## IMP4, Brix domain-containing protein in Gallus gallus

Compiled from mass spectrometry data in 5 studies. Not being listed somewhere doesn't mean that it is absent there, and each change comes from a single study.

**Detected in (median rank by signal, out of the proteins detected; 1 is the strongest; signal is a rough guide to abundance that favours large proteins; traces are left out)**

  midbrain; #1000 of 5800 (1 study)
  DT40 cells; #1300 of 5100 (2 studies, 1100 to 1400)
  chondrogenic micromass culture; #2000 of 5900 (1 study)
  bursa of Fabricius (Gallus gallus with Reticuloendotheliosis virus); #3800 of 5600 (1 study)

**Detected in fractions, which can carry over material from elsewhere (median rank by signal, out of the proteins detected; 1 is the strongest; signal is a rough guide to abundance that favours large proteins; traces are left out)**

  DT40 cells, chromatin; #390 of 4200 (1 study)

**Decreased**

  day 15 vs day 1 of chondrogenic culture, in chondrogenic micromass cultures from chicken embryonic limb bud chondroprogenitor cells: 2.3-fold (n=3)
  day 6 vs day 1 of chondrogenic culture, in chondrogenic micromass cultures from chicken embryonic limb bud chondroprogenitor cells: 2.6-fold (n=3)